Title: RAB5B – RAB5B, member RAS oncogene family in Canis lupus

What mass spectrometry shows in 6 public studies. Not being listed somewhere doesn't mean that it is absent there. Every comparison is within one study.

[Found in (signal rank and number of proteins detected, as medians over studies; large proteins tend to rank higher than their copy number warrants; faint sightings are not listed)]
- endothelial colony-forming cells	#640 of 7200 (1 study)

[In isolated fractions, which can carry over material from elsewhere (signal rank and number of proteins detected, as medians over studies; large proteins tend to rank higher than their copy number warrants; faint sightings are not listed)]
- dog uterine stromal cells, extracellular vesicles	#190 of 2200 (1 study)
- MDCK cells, extracellular vesicles	#150 of 780 (1 study)
- distal colon, mucus	#650 of 3600 (1 study)
- ileum, mucus	#640 of 3100 (1 study)
- proximal colon, mucus	#660 of 3200 (1 study)
- duodenum, mucus	#750 of 3300 (1 study)
- jejunum, mucus	#820 of 3500 (1 study)

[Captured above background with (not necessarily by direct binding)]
- anti-GFP pull-downs from MDCK-C7 cells expressing tagged human claudins or GFP | claudin 12 pull-down vs GFP alone | 2.3x (n=4)
- anti-GFP pull-downs from MDCK-C7 cells expressing tagged human claudins or GFP | claudin 15 pull-down vs GFP alone | 2.8x (n=4)
- anti-GFP pull-downs from MDCK-C7 cells expressing tagged human claudins or GFP | claudin 18.1 pull-down vs GFP alone | 2.5x (n=4)
- anti-GFP pull-downs from MDCK-C7 cells expressing tagged human claudins or GFP | claudin 18.2 pull-down vs GFP alone | 2.1x (n=4)
- streptavidin pull-downs of APEX2 proximity-labelled proteins from MDCK-II cells | Pals1-APEX2-EGFP with H2O2 (0 min) vs no-peroxide control | 9.2x (n=3)